Escherichia coli yfcE Phosphodiesterase YfcE

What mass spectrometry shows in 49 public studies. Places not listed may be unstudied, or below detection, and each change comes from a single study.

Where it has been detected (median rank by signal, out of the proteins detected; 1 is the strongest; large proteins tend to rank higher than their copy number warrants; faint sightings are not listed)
cultured cells (Escherichia coli with Eggerthella lenta) — no. 630 of 1300 (1 study)
cultured cells — no. 800 of 1900 (45 studies, middle half 610 to 970)
cultured cells (Escherichia coli with Escherichia virus T7) — no. 1300 of 2700 (1 study)
cultured cells (Escherichia coli with Escherichia phage hildybeyeler) — no. 1300 of 2400 (1 study)

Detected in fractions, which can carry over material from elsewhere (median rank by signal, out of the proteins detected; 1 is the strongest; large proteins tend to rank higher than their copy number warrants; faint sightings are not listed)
cultured cells, insoluble fraction — no. 430 of 2200 (1 study)
cultured cells, soluble fraction — no. 480 of 2100 (1 study)

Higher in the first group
norvaline added vs no addition, editing-deficient IleRS with clpB deletion [Escherichia coli K-12 cells]: 1.8x (n=4)
valine added vs no addition, editing-deficient IleRS [Escherichia coli K-12 cells]: 1.5x (n=4)
norvaline added vs no addition, editing-deficient IleRS [Escherichia coli K-12 cells]: 1.9x (n=4)
fur deletion vs wild type, aerobic growth [Escherichia coli K-12 MG1655 cells grown in MOPS glucose minimal medium]: 1.7x (n=3)
aerobic vs anaerobic growth, wild type [Escherichia coli K-12 MG1655 cells grown in MOPS glucose minimal medium]: 1.8x (n=3)
exponential phase vs lag phase [Escherichia coli K-12 DH5α cells grown in M9LB medium]: 1.5x (n=3)
nitroxoline-resistant mutant M7 vs wild type [Escherichia coli ATCC 25922 grown to early stationary phase in Mueller-Hinton broth]: 1.5x (n=4)

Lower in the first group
90 min outgrowth vs stationary phase (0 min) [Escherichia coli K-12 cells growing in LB]: 1.8x (n=2)
5x rnpA49 amplification vs rnpA49 parent, both at 30 C [Escherichia coli K-12 MG1655 cultures]: 1.3x (n=2)